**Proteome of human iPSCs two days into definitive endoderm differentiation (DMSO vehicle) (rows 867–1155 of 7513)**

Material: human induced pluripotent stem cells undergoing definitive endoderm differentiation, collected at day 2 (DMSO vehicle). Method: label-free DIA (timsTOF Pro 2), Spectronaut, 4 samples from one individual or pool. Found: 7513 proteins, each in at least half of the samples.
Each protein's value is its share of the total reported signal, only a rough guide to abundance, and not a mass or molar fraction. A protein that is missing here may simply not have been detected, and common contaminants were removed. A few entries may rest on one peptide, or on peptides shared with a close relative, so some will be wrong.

U1 small nuclear ribonucleoprotein A (SNRPA): 0.018%; Ubiquitin-conjugating enzyme E2 variant 1 (UBE2V1): 0.018%; Collagen alpha-1(VI) chain (COL6A1): 0.018%; NEDD8-activating enzyme E1 regulatory subunit (NAE1): 0.018%; Aspartate--tRNA ligase, cytoplasmic (DARS1): 0.018%; ATP-dependent 6-phosphofructokinase, liver type (PFKL): 0.018%; Calponin-3 (CNN3): 0.018%; 26S proteasome regulatory subunit 6A (PSMC3): 0.018%; Apoptosis-inducing factor 1, mitochondrial (AIFM1): 0.018%; Leucine-rich repeat serine/threonine-protein kinase 1 (LRRK1): 0.018%.
Eukaryotic translation initiation factor 2 subunit 2 (EIF2S2): 0.018%; NADH dehydrogenase [ubiquinone] flavoprotein 2, mitochondrial (NDUFV2): 0.018%; Cytotoxic granule associated RNA binding protein TIA1 (TIA1): 0.018%; Nucleolar complex protein 2 homolog (NOC2L): 0.018%; DNA topoisomerase 2-beta (TOP2B): 0.018%; ATP-binding cassette sub-family F member 2 (ABCF2): 0.018%; Mitochondrial 2-oxoglutarate/malate carrier protein (SLC25A11): 0.018%; Extended synaptotagmin-1 (ESYT1): 0.018%; Trifunctional enzyme subunit alpha, mitochondrial (HADHA): 0.018%; Bcl-2-associated transcription factor 1 (BCLAF1): 0.018%.
Host cell factor 1 (HCFC1): 0.018%; ATP synthase F(0) complex subunit e, mitochondrial (ATP5ME): 0.018%; Vertnin (VRTN): 0.018%; Proteasome adapter and scaffold protein ECM29 (ECPAS): 0.018%; Ubiquilin-1 (UBQLN1): 0.018%; Eukaryotic translation initiation factor 4H (EIF4H): 0.018%; Aladin (AAAS): 0.018%; Neurolysin, mitochondrial (NLN): 0.018%; Oligosaccharyltransferase complex subunit OSTC (OSTC): 0.018%; Nucleoprotein TPR (TPR): 0.018%.
Large ribosomal subunit protein uL15m (MRPL15): 0.018%; Polynucleotide 5'-hydroxyl-kinase NOL9 (NOL9): 0.018%; Mitochondrial carrier homolog 1 (MTCH1): 0.018%; Squalene monooxygenase (SQLE): 0.018%; Carboxypeptidase N subunit 2 (CPN2): 0.018%; Nuclear pore complex protein Nup107 (NUP107): 0.018%; Chromobox protein homolog 3 (CBX3): 0.018%; V-type proton ATPase subunit B, brain isoform (ATP6V1B2): 0.018%; Hepatoma-derived growth factor-related protein 2 (HDGFL2): 0.018%; Splicing factor U2AF 65 kDa subunit (U2AF2): 0.018%.
26S proteasome regulatory subunit 6B (PSMC4): 0.018%; Endophilin-A2 (SH3GL1): 0.018%; Serine--tRNA ligase, cytoplasmic (SARS1): 0.017%; Vesicle-associated membrane protein-associated protein A (VAPA): 0.017%; Membrane-associated progesterone receptor component 2 (PGRMC2): 0.017%; Isopentenyl-diphosphate Delta-isomerase 1 (IDI1): 0.017%; Talin-1 (TLN1): 0.017%; Thioredoxin domain-containing protein 5 (TXNDC5): 0.017%; Large ribosomal subunit protein eL42 (RPL36A): 0.017%; Ubiquitin-conjugating enzyme E2 D3 (UBE2D3): 0.017%.
Inositol monophosphatase 1 (IMPA1): 0.017%; Casein kinase II subunit beta (CSNK2B): 0.017%; Ubiquitin-associated protein 2 (UBAP2): 0.017%; Notchless protein homolog 1 (NLE1): 0.017%; Exosome complex exonuclease RRP44 (DIS3): 0.017%; Eukaryotic translation initiation factor 5B (EIF5B): 0.017%; 2,4-dienoyl-CoA reductase [(3E)-enoyl-CoA-producing], mitochondrial (DECR1): 0.017%; ER membrane protein complex subunit 1 (EMC1): 0.017%; Acylamino-acid-releasing enzyme (APEH): 0.017%; NADH-ubiquinone oxidoreductase 75 kDa subunit, mitochondrial (NDUFS1): 0.017%.
Multifunctional procollagen lysine hydroxylase and glycosyltransferase LH3 (PLOD3): 0.017%; Alpha-adducin (ADD1): 0.017%; Hepatoma-derived growth factor (HDGF): 0.017%; Annexin A6 (ANXA6): 0.017%; U2 snRNP-associated SURP motif-containing protein (U2SURP): 0.017%; Ubiquitin-conjugating enzyme E2 L3 (UBE2L3): 0.017%; Rho GTPase-activating protein 1 (ARHGAP1): 0.017%; Stearoyl-CoA desaturase (SCD): 0.017%; Protein ECT2 (ECT2): 0.017%; Mitochondrial import inner membrane translocase subunit TIM14 (DNAJC19): 0.017%.
Phosphoglucomutase-1 (PGM1): 0.017%; Ubiquitin carboxyl-terminal hydrolase 9X (USP9X): 0.017%; Cadherin EGF LAG seven-pass G-type receptor 2 (CELSR2): 0.017%; Myb-binding protein 1A (MYBBP1A): 0.017%; Transforming protein RhoA (RHOA): 0.017%; Voltage-gated monoatomic cation channel TMEM109 (TMEM109): 0.017%; Peptidyl-prolyl cis-trans isomerase FKBP2 (FKBP2): 0.017%; Aminopeptidase B (RNPEP): 0.017%; Serine/threonine-protein phosphatase 2A 55 kDa regulatory subunit B alpha isoform (PPP2R2A): 0.017%; Visinin-like protein 1 (VSNL1): 0.017%.
Tonsoku-like protein (TONSL): 0.017%; Spermidine synthase (SRM): 0.017%; Sterol carrier protein 2 (SCP2): 0.017%; Phosphoenolpyruvate carboxykinase [GTP], mitochondrial (PCK2): 0.017%; AP-2 complex subunit alpha-2 (AP2A2): 0.017%; PAT complex subunit CCDC47 (CCDC47): 0.017%; Alkaline phosphatase, tissue-nonspecific isozyme (ALPL): 0.017%; 7-dehydrocholesterol reductase (DHCR7): 0.017%; Myeloid-derived growth factor (MYDGF): 0.017%; Nuclear pore membrane glycoprotein 210 (NUP210): 0.016%.
Tyrosine-protein kinase CSK (CSK): 0.016%; Transcription factor BTF3 (BTF3): 0.016%; Tricarboxylate transport protein, mitochondrial (SLC25A1): 0.016%; 182 kDa tankyrase-1-binding protein (TNKS1BP1): 0.016%; 6-phosphogluconolactonase (PGLS): 0.016%; Histone-arginine methyltransferase CARM1 (CARM1): 0.016%; RNA cytidine acetyltransferase (NAT10): 0.016%; Protein transport protein Sec23A (SEC23A): 0.016%; Coronin-1C (CORO1C): 0.016%; Nestin (NES): 0.016%.
Neutral amino acid transporter B(0) (SLC1A5): 0.016%; Cation-dependent mannose-6-phosphate receptor (M6PR): 0.016%; Cytoskeleton-associated protein 4 (CKAP4): 0.016%; E3 ubiquitin-protein ligase RBX1 (RBX1): 0.016%; Zinc phosphodiesterase ELAC protein 2 (ELAC2): 0.016%; Oxygen-dependent coproporphyrinogen-III oxidase, mitochondrial (CPOX): 0.016%; Heterogeneous nuclear ribonucleoprotein U-like protein 2 (HNRNPUL2): 0.016%; U5 small nuclear ribonucleoprotein 40 kDa protein (SNRNP40): 0.016%; Echinoderm microtubule-associated protein-like 4 (EML4): 0.016%; Large ribosomal subunit protein uL1m (MRPL1): 0.016%.
Protein transport protein Sec24C (SEC24C): 0.016%; Ras-related protein Rab-5C (RAB5C): 0.016%; Casein kinase I isoform alpha (CSNK1A1): 0.016%; Hexokinase-1 (HK1): 0.016%; DNA damage-binding protein 1 (DDB1): 0.016%; Pre-mRNA 3'-end-processing factor FIP1 (FIP1L1): 0.016%; Eukaryotic translation initiation factor 3 subunit G (EIF3G): 0.016%; Nuclear cap-binding protein subunit 3 (NCBP3): 0.016%; Peptidyl-prolyl cis-trans isomerase FKBP7 (FKBP7): 0.016%; SUMO-activating enzyme subunit 1 (SAE1): 0.016%.
Nuclear pore complex protein Nup214 (NUP214): 0.016%; Cytokine-like nuclear factor N-PAC (GLYR1): 0.016%; Ras-related protein Rab-13 (RAB13): 0.016%; Metallothionein-1G (MT1G): 0.016%; Src substrate cortactin (CTTN): 0.016%; Nuclear pore complex protein Nup133 (NUP133): 0.016%; RNA-binding protein with multiple splicing 2 (RBPMS2): 0.016%; Phospholipase A-2-activating protein (PLAA): 0.016%; Aldo-keto reductase family 1 member B1 (AKR1B1): 0.016%; Serrate RNA effector molecule homolog (SRRT): 0.016%.
Large ribosomal subunit protein uL11m (MRPL11): 0.016%; BOS complex subunit NOMO2 (NOMO2): 0.016%; Cold shock domain-containing protein E1 (CSDE1): 0.016%; Prefoldin subunit 6 (PFDN6): 0.016%; FERM and PDZ domain-containing protein 4 (FRMPD4): 0.016%, detected in 2 of 4; Glyoxylate reductase/hydroxypyruvate reductase (GRHPR): 0.016%; Proline-, glutamic acid- and leucine-rich protein 1 (PELP1): 0.016%; Branched-chain-amino-acid aminotransferase, cytosolic (BCAT1): 0.016%; UV excision repair protein RAD23 homolog B (RAD23B): 0.016%; Annexin A7 (ANXA7): 0.016%.
U3 small nucleolar RNA-associated protein 15 homolog (UTP15): 0.016%; Adenosine 5'-monophosphoramidase HINT1 (HINT1): 0.016%; 26S proteasome non-ATPase regulatory subunit 8 (PSMD8): 0.016%; E3 SUMO-protein ligase RanBP2 (RANBP2): 0.016%; Fructosamine-3-kinase (FN3K): 0.016%; Glutathione S-transferase 3, mitochondrial (MGST3): 0.016%; Retinol dehydrogenase 11 (RDH11): 0.016%; HEAT repeat-containing protein 1 (HEATR1): 0.016%; Cytoplasmic aconitate hydratase (ACO1): 0.016%; Lysine-specific histone demethylase 1A (KDM1A): 0.016%.
DNA primase large subunit (PRIM2): 0.016%; Caldesmon (CALD1): 0.016%; Thiosulfate:glutathione sulfurtransferase (TSTD1): 0.016%; ATP-dependent RNA helicase DDX19A (DDX19A): 0.016%; Serine/threonine-protein phosphatase 5 (PPP5C): 0.016%; Septin-7 (SEPTIN7): 0.015%; Keratin, type I cytoskeletal 19 (KRT19): 0.015%; Protein cornichon homolog 4 (CNIH4): 0.015%; Ribosomal RNA processing protein 1 homolog A (RRP1): 0.015%; Acidic leucine-rich nuclear phosphoprotein 32 family member E (ANP32E): 0.015%.
Kinesin-like protein KIF24 (KIF24): 0.015%; 3-hydroxyacyl-CoA dehydrogenase type-2 (HSD17B10): 0.015%; Nicotinate-nucleotide pyrophosphorylase [carboxylating] (QPRT): 0.015%; Probable ATP-dependent RNA helicase DDX23 (DDX23): 0.015%; Reticulocalbin-1 (RCN1): 0.015%; DNA repair nuclease/redox regulator APEX1 (APEX1): 0.015%; Structural maintenance of chromosomes flexible hinge domain-containing protein 1 (SMCHD1): 0.015%; Heterogeneous nuclear ribonucleoprotein L-like (HNRNPLL): 0.015%; NADH dehydrogenase [ubiquinone] 1 alpha subcomplex subunit 13 (NDUFA13): 0.015%; Actin-histidine N-methyltransferase (SETD3): 0.015%.
Histidine--tRNA ligase, cytoplasmic (HARS1): 0.015%; Eukaryotic peptide chain release factor GTP-binding subunit ERF3A (GSPT1): 0.015%; Protein PALS2 (PALS2): 0.015%; Methylosome subunit pICln (CLNS1A): 0.015%; Cadherin-1 (CDH1): 0.015%; Structural maintenance of chromosomes protein 3 (SMC3): 0.015%; Pre-mRNA-processing factor 40 homolog A (PRPF40A): 0.015%; N-acetylneuraminate-9-phosphate synthase (NANS): 0.015%; Mitochondrial import inner membrane translocase subunit Tim13 (TIMM13): 0.015%; WD repeat-containing protein 75 (WDR75): 0.015%.
Bystin (BYSL): 0.015%; RNA/RNP complex-1-interacting phosphatase (DUSP11): 0.015%; U4/U6 small nuclear ribonucleoprotein Prp31 (PRPF31): 0.015%; Pescadillo homolog (PES1): 0.015%; Cadherin-2 (CDH2): 0.015%; Replication factor C subunit 5 (RFC5): 0.015%; Protein kinase C and casein kinase substrate in neurons protein 2 (PACSIN2): 0.015%; General transcription factor 3C polypeptide 3 (GTF3C3): 0.015%; Acyl-CoA 6-desaturase (FADS2): 0.015%; Importin subunit alpha-7 (KPNA6): 0.015%.
Cation-independent mannose-6-phosphate receptor (IGF2R): 0.015%; Exportin-5 (XPO5): 0.015%; Gamma-tubulin complex component 2 (TUBGCP2): 0.015%; Phosphoribosyl pyrophosphate synthase-associated protein 2 (PRPSAP2): 0.015%; Methionine adenosyltransferase 2 subunit beta (MAT2B): 0.015%; GTPase NRas (NRAS): 0.015%; Transmembrane emp24 domain-containing protein 10 (TMED10): 0.015%; Methylosome protein WDR77 (WDR77): 0.015%; Derlin-1 (DERL1): 0.015%; Cullin-3 (CUL3): 0.015%.
Interferon-induced, double-stranded RNA-activated protein kinase (EIF2AK2): 0.015%; Structural maintenance of chromosomes protein 4 (SMC4): 0.015%; Condensin complex subunit 1 (NCAPD2): 0.015%; Small ubiquitin-related modifier 1 (SUMO1): 0.015%; Utrophin (UTRN): 0.015%; Splicing factor 3B subunit 6 (SF3B6): 0.015%; Actin-related protein 3B (ACTR3B): 0.015%; Histone-binding protein RBBP7 (RBBP7): 0.015%; LIM domain and actin-binding protein 1 (LIMA1): 0.015%; Cleavage stimulation factor subunit 3 (CSTF3): 0.015%.
WD repeat-containing protein 18 (WDR18): 0.015%; ATP-dependent RNA helicase DHX30 (DHX30): 0.015%; Junctional adhesion molecule A (F11R): 0.015%; G-rich sequence factor 1 (GRSF1): 0.015%; Prosaposin (PSAP): 0.015%; Pogo transposable element with ZNF domain (POGZ): 0.015%; General transcription factor 3C polypeptide 1 (GTF3C1): 0.015%; Uroporphyrinogen decarboxylase (UROD): 0.015%; Lysophosphatidylcholine acyltransferase 1 (LPCAT1): 0.015%; Cysteine--tRNA ligase, cytoplasmic (CARS1): 0.015%.
Cancer-related nucleoside-triphosphatase (NTPCR): 0.015%; Cysteine and glycine-rich protein 2 (CSRP2): 0.015%; Very-long-chain 3-oxoacyl-CoA reductase (HSD17B12): 0.015%; Transmembrane protein 209 (TMEM209): 0.015%; Sperm-tail PG-rich repeat-containing protein 2 (STPG2): 0.015%; YTH domain-containing family protein 2 (YTHDF2): 0.015%; Kinesin heavy chain isoform 5C (KIF5C): 0.015%; HIG1 domain family member 1A, mitochondrial (HIGD1A): 0.015%; Phosphorylase b kinase regulatory subunit alpha, skeletal muscle isoform (PHKA1): 0.015%; Serine/threonine-protein phosphatase PP1-alpha catalytic subunit (PPP1CA): 0.015%.
Mortality factor 4-like protein 2 (MORF4L2): 0.015%; Small nuclear ribonucleoprotein F (SNRPF): 0.015%; Alpha-mannosidase 2 (MAN2A1): 0.015%; N-acetyl-D-glucosamine kinase (NAGK): 0.015%; SAP domain-containing ribonucleoprotein (SARNP): 0.015%; Y-box-binding protein 3 (YBX3): 0.015%; Ubiquitin carboxyl-terminal hydrolase 7 (USP7): 0.014%; Dynein light chain 1, cytoplasmic (DYNLL1): 0.014%; 26S proteasome non-ATPase regulatory subunit 4 (PSMD4): 0.014%; Dynamin-2 (DNM2): 0.014%.
SUMO-conjugating enzyme UBC9 (UBE2I): 0.014%; CCR4-NOT transcription complex subunit 3 (CNOT3): 0.014%; Protein CDV3 homolog (CDV3): 0.014%; Dihydrolipoyllysine-residue succinyltransferase component of 2-oxoglutarate dehydrogenase complex, mitochondrial (DLST): 0.014%; Transportin-2 (TNPO2): 0.014%; Ubiquitin-conjugating enzyme E2 D1 (UBE2D1): 0.014%; Dynamin-1-like protein (DNM1L): 0.014%; Scaffold attachment factor B2 (SAFB2): 0.014%; Heat shock protein beta-1 (HSPB1): 0.014%; Proteasome subunit beta type-4 (PSMB4): 0.014%.
Small ribosomal subunit protein mS29 (DAP3): 0.014%; Ubiquitin thioesterase OTUB1 (OTUB1): 0.014%; Queuine tRNA-ribosyltransferase catalytic subunit 1 (QTRT1): 0.014%; Eukaryotic translation initiation factor 2 subunit 3 (EIF2S3): 0.014%; Leucine-rich repeat-containing protein 40 (LRRC40): 0.014%; Tubulin-specific chaperone C (TBCC): 0.014%; Ribonuclease inhibitor (RNH1): 0.014%; Far upstream element-binding protein 3 (FUBP3): 0.014%; Vacuolar protein sorting-associated protein 33A (VPS33A): 0.014%; Electron transfer flavoprotein subunit alpha, mitochondrial (ETFA): 0.014%.
BUB3-interacting and GLEBS motif-containing protein ZNF207 (ZNF207): 0.014%; Sorting nexin-17 (SNX17): 0.014%; Transcription factor BTF3 homolog 4 (BTF3L4): 0.014%; H/ACA ribonucleoprotein complex subunit DKC1 (DKC1): 0.014%; Aldehyde dehydrogenase, mitochondrial (ALDH2): 0.014%; Hexokinase-2 (HK2): 0.014%; BEN domain-containing protein 3 (BEND3): 0.014%; Ataxin-10 (ATXN10): 0.014%; Coactosin-like protein (COTL1): 0.014%; Quinone oxidoreductase (CRYZ): 0.014%.
Proteasome assembly chaperone 1 (PSMG1): 0.014%; Translation initiation factor eIF2B subunit epsilon (EIF2B5): 0.014%; Protein PBDC1 (PBDC1): 0.014%; Pseudouridylate synthase 7 homolog (PUS7): 0.014%; NADH dehydrogenase [ubiquinone] iron-sulfur protein 3, mitochondrial (NDUFS3): 0.014%; ADP-sugar pyrophosphatase (NUDT5): 0.014%; Prefoldin subunit 3 (VBP1): 0.014%; ATP-dependent RNA helicase DDX39A (DDX39A): 0.014%; Elongation factor G, mitochondrial (GFM1): 0.014%; ATP-dependent RNA helicase DDX54 (DDX54): 0.014%.
Periodic tryptophan protein 2 homolog (PWP2): 0.014%; Phosphoserine phosphatase (PSPH): 0.014%; Uncharacterized protein C11orf98 (C11orf98): 0.014%; Epithelial splicing regulatory protein 1 (ESRP1): 0.014%; Cytochrome b-c1 complex subunit 2, mitochondrial (UQCRC2): 0.014%; Large proline-rich protein BAG6 (BAG6): 0.014%; 4-trimethylaminobutyraldehyde dehydrogenase (ALDH9A1): 0.014%; Profilin-2 (PFN2): 0.014%; G2/mitotic-specific cyclin-B1 (CCNB1): 0.014%.